ACR3 – ACT domain-containing protein ACR3 in Arabidopsis thaliana [O49285]

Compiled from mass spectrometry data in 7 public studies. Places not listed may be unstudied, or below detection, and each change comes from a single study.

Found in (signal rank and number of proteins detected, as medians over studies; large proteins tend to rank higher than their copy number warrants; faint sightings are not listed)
* seed: no. 2200 of 7800 (1 study)
* whole plant: no. 4300 of 8500 (2 studies, 3300 to 5400)
* seedling: no. 4000 of 6100 (1 study)
* root: no. 5200 of 7800 (2 studies, 5100 to 5300)

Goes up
* nitrogen starvation vs control with nitrogen, in Arabidopsis thaliana Col-0 plants: 1.8× (n=4)
* nitrogen starvation vs control with nitrogen, in atg5 knockout, in Arabidopsis thaliana plants: 2× (n=4)
* nitrogen starvation vs control with nitrogen, in atg8 nine-gene mutant, in Arabidopsis thaliana plants: 1.8× (n=4)

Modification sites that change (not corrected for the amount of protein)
* K93 ubiquitination (K-ε-GG) (O49285): dexamethasone (10 µM, 6 h, VND7 induction) vs mock, in VND7-VP16-GR line, in 10-day-old Arabidopsis thaliana seedlings: 1.6× lower (n=4)